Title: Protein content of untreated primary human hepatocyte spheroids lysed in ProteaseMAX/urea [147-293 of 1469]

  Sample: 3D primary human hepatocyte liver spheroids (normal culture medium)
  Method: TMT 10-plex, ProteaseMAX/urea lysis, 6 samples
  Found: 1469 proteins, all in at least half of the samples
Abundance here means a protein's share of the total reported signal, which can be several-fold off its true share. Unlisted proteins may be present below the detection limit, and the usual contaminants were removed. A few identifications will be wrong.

Rank,Gene name,Protein name,Amount (ppm),Detected in
147,BHMT,Betaine--homocysteine S-methyltransferase 1,1800,6/6
148,APMAP,Adipocyte plasma membrane-associated protein,1800,6/6
149,HMGCL,"Hydroxymethylglutaryl-CoA lyase, mitochondrial",1800,6/6
150,ACSL5,Long-chain-fatty-acid--CoA ligase 5,1800,6/6
151,ANXA4,Annexin A4,1800,6/6
152,AIFM1,"Apoptosis-inducing factor 1, mitochondrial",1700,6/6
153,VCP,Transitional endoplasmic reticulum ATPase,1700,6/6
154,UQCRC2,"Cytochrome b-c1 complex subunit 2, mitochondrial",1700,6/6
155,ABCD3,ATP-binding cassette sub-family D member 3,1700,6/6
156,IMMT,MICOS complex subunit MIC60,1700,6/6
157,UGT1A6,UDP-glucuronosyltransferase 1A6,1700,6/6
158,GSTA1,Glutathione S-transferase A1,1700,6/6
159,FH,"Fumarate hydratase, mitochondrial",1700,6/6
160,ACADM,"Medium-chain specific acyl-CoA dehydrogenase, mitochondrial",1700,6/6
161,AK3,"GTP:AMP phosphotransferase AK3, mitochondrial",1600,6/6
162,TUBA4A,Tubulin alpha-4A chain,1600,6/6
163,ADH4,All-trans-retinol dehydrogenase [NAD(+)] ADH4,1600,6/6
164,ARG1,Arginase-1,1600,6/6
165,ACO2,"Aconitate hydratase, mitochondrial",1600,6/6
166,NADK2,"NAD kinase 2, mitochondrial",1600,6/6
167,ATP5F1C,"ATP synthase F(1) complex subunit gamma, mitochondrial",1600,6/6
168,GLYAT,Glycine N-acyltransferase,1600,6/6
169,MYO1B,Unconventional myosin-Ib,1600,6/6
170,HSD11B1,11-beta-hydroxysteroid dehydrogenase 1,1600,6/6
171,VDAC2,Non-selective voltage-gated ion channel VDAC2,1600,6/6
172,PGM1,Phosphoglucomutase-1,1600,6/6
173,ATP2A2,Sarcoplasmic/endoplasmic reticulum calcium ATPase 2,1600,6/6
174,ACOT1,Acyl-coenzyme A thioesterase 1,1500,6/6
175,LONP1,"Lon protease homolog, mitochondrial",1500,6/6
176,CCT8,T-complex protein 1 subunit theta,1500,6/6
177,ALDH1B1,"Aldehyde dehydrogenase X, mitochondrial",1500,6/6
178,PEBP1,Phosphatidylethanolamine-binding protein 1,1500,6/6
179,BCAP31,B-cell receptor-associated protein 31,1500,6/6
180,PRDX6,Peroxiredoxin-6,1500,6/6
181,RPS3,Small ribosomal subunit protein uS3,1500,6/6
182,GRHPR,Glyoxylate reductase/hydroxypyruvate reductase,1500,6/6
183,HSPB1,Heat shock protein beta-1,1500,6/6
184,CYP2C8,Cytochrome P450 2C8,1500,6/6
185,HNRNPU,Heterogeneous nuclear ribonucleoprotein U,1500,6/6
186,CBR1,Carbonyl reductase [NADPH] 1,1500,6/6
187,FABP1,"Fatty acid-binding protein, liver",1500,6/6
188,HIBCH,"3-hydroxyisobutyryl-CoA hydrolase, mitochondrial",1400,6/6
189,MYH14,Myosin-14,1400,6/6
190,CYP2C9,Cytochrome P450 2C9,1400,6/6
191,NPM1,Nucleophosmin,1400,6/6
192,DCXR,L-xylulose reductase,1400,6/6
193,MTARC2,Mitochondrial amidoxime reducing component 2,1400,6/6
194,SULT2A1,Sulfotransferase 2A1,1400,6/6
195,ECI2,Enoyl-CoA delta isomerase 2,1400,6/6
196,HSDL2,Hydroxysteroid dehydrogenase-like protein 2,1400,6/6
197,ACOX1,Peroxisomal acyl-coenzyme A oxidase 1,1400,6/6
198,APOA1,Apolipoprotein A-I,1400,6/6
199,BDH1,"D-beta-hydroxybutyrate dehydrogenase, mitochondrial",1400,6/6
200,ACAA1,"3-ketoacyl-CoA thiolase, peroxisomal",1400,6/6
201,CCT3,T-complex protein 1 subunit gamma,1400,6/6
202,DLD,"Dihydrolipoyl dehydrogenase, mitochondrial",1300,6/6
203,VTN,Vitronectin,1300,6/6
204,ECH1,"Delta(3,5)-Delta(2,4)-dienoyl-CoA isomerase, mitochondrial",1300,6/6
205,SLC27A2,Long-chain fatty acid transport protein 2,1300,6/6
206,PKM,Pyruvate kinase PKM,1300,6/6
207,CYP4F2,Cytochrome P450 4F2,1300,6/6
208,UQCRB,Cytochrome b-c1 complex subunit 7,1300,6/6
209,SARDH,"Sarcosine dehydrogenase, mitochondrial",1300,6/6
210,SLC27A5,Long-chain fatty acid transport protein 5,1300,6/6
211,GSTK1,Glutathione S-transferase kappa 1,1300,6/6
212,PRDX3,"Thioredoxin-dependent peroxide reductase, mitochondrial",1300,6/6
213,NIPSNAP1,Protein NipSnap homolog 1,1300,6/6
214,H2BC21,Histone H2B type 2-E,1300,6/6
215,RPS2,Small ribosomal subunit protein uS5,1300,6/6
216,SUCLG1,"Succinate--CoA ligase [ADP/GDP-forming] subunit alpha, mitochondrial",1300,6/6
217,HSP90AB1,Heat shock protein HSP 90-beta,1300,6/6
218,LDHA,L-lactate dehydrogenase A chain,1300,6/6
219,SDHB,"Succinate dehydrogenase [ubiquinone] iron-sulfur subunit, mitochondrial",1200,6/6
220,RPS9,Small ribosomal subunit protein uS4,1200,6/6
221,HSPA1B,Heat shock 70 kDa protein 1B,1200,6/6
222,CYP8B1,7-alpha-hydroxycholest-4-en-3-one 12-alpha-hydroxylase,1200,6/6
223,H4C1,Histone H4,1200,6/6
224,RAB1A,Ras-related protein Rab-1A,1200,6/6
225,DHRS7,Dehydrogenase/reductase SDR family member 7,1200,6/6
226,RPL7,Large ribosomal subunit protein uL30,1200,6/6
227,HSD17B13,17-beta-hydroxysteroid dehydrogenase 13,1200,6/6
228,PABPC1,Polyadenylate-binding protein 1,1200,6/6
229,PGRMC1,Membrane-associated progesterone receptor component 1,1200,6/6
230,RPS11,Small ribosomal subunit protein uS17,1200,6/6
231,MCCC2,"Methylcrotonoyl-CoA carboxylase beta chain, mitochondrial",1200,6/6
232,PIPOX,Peroxisomal sarcosine oxidase,1200,6/6
233,BAAT,Bile acid-CoA:amino acid N-acyltransferase,1200,6/6
234,CPT2,"Carnitine O-palmitoyltransferase 2, mitochondrial",1200,6/6
235,UQCRC1,"Cytochrome b-c1 complex subunit 1, mitochondrial",1200,6/6
236,TRAP1,"Heat shock protein 75 kDa, mitochondrial",1200,6/6
237,EEF1G,Elongation factor 1-gamma,1200,6/6
238,AADAC,Arylacetamide deacetylase,1200,6/6
239,ATP5PB,"ATP synthase peripheral stalk subunit b, mitochondrial",1200,6/6
240,TPM3,Tropomyosin alpha-3 chain,1200,6/6
241,CRYZ,Quinone oxidoreductase,1200,6/6
242,COX4I1,"Cytochrome c oxidase subunit 4 isoform 1, mitochondrial",1200,6/6
243,ATP5MG,"ATP synthase F(0) complex subunit g, mitochondrial",1200,6/6
244,TPI1,Triosephosphate isomerase,1200,6/6
245,HPD,4-hydroxyphenylpyruvate dioxygenase,1100,6/6
246,NNMT,Nicotinamide N-methyltransferase,1100,6/6
247,CCT5,T-complex protein 1 subunit epsilon,1100,6/6
248,TMT1A,Thiol S-methyltransferase TMT1A,1100,6/6
249,HNRNPA2B1,Heterogeneous nuclear ribonucleoproteins A2/B1,1100,6/6
250,MYL6,Myosin light polypeptide 6,1100,6/6
251,JUP,Junction plakoglobin,1100,6/6
252,SLC25A20,Mitochondrial carnitine/acylcarnitine carrier protein,1100,6/6
253,PFN1,Profilin-1,1100,6/6
254,DDOST,Dolichyl-diphosphooligosaccharide--protein glycosyltransferase 48 kDa subunit,1100,6/6
255,TCP1,T-complex protein 1 subunit alpha,1100,6/6
256,TKT,Transketolase,1100,6/6
257,H1-3,Histone H1.3,1100,6/6
258,DHRS4,Dehydrogenase/reductase SDR family member 4,1100,6/6
259,HSD17B12,Very-long-chain 3-oxoacyl-CoA reductase,1100,6/6
260,FLNA,Filamin-A,1100,6/6
261,H6PD,GDH/6PGL endoplasmic bifunctional protein,1100,6/6
262,ITGB1,Integrin beta-1,1100,6/6
263,GPD1,"Glycerol-3-phosphate dehydrogenase [NAD(+)], cytoplasmic",1100,6/6
264,HNRNPM,Heterogeneous nuclear ribonucleoprotein M,1000,6/6
265,SLC25A1,"Tricarboxylate transport protein, mitochondrial",1000,6/6
266,AK4,"Adenylate kinase 4, mitochondrial",1000,6/6
267,RPL3,Large ribosomal subunit protein uL3,1000,6/6
268,PRDX2,Peroxiredoxin-2,1000,6/6
269,CYP27A1,"Sterol 26-hydroxylase, mitochondrial",1000,6/6
270,PDIA6,Protein disulfide-isomerase A6,1000,6/6
271,CCT7,T-complex protein 1 subunit eta,1000,6/6
272,SFXN1,Sideroflexin-1,1000,6/6
273,RPS3A,Small ribosomal subunit protein eS1,1000,6/6
274,RPS27A,Ubiquitin-ribosomal protein eS31 fusion protein,1000,3/6
275,UBA52,Ubiquitin-ribosomal protein eL40 fusion protein,1000,3/6
276,CRAT,Carnitine O-acetyltransferase,1000,6/6
277,PRKCSH,Glucosidase 2 subunit beta,1000,6/6
278,ACADS,"Short-chain specific acyl-CoA dehydrogenase, mitochondrial",1000,6/6
279,APCS,Serum amyloid P-component,1000,6/6
280,DLAT,"Dihydrolipoyllysine-residue acetyltransferase component of pyruvate dehydrogenase complex, mitochondrial",1000,6/6
281,PKLR,Pyruvate kinase PKLR,1000,6/6
282,RPL4,Large ribosomal subunit protein uL4,990,6/6
283,LMAN2,Vesicular integral-membrane protein VIP36,990,6/6
284,CS,"Citrate synthase, mitochondrial",980,6/6
285,YWHAZ,14-3-3 protein zeta/delta,980,6/6
286,PDHB,"Pyruvate dehydrogenase E1 component subunit beta, mitochondrial",980,6/6
287,CYB5R3,NADH-cytochrome b5 reductase 3,970,6/6
288,MPST,3-mercaptopyruvate sulfurtransferase,970,6/6
289,HNRNPK,Heterogeneous nuclear ribonucleoprotein K,950,6/6
290,NME2,Nucleoside diphosphate kinase B,950,6/6
291,NDUFS1,"NADH-ubiquinone oxidoreductase 75 kDa subunit, mitochondrial",950,6/6
292,HSD17B10,3-hydroxyacyl-CoA dehydrogenase type-2,940,6/6
293,COX5A,"Cytochrome c oxidase subunit 5A, mitochondrial",940,6/6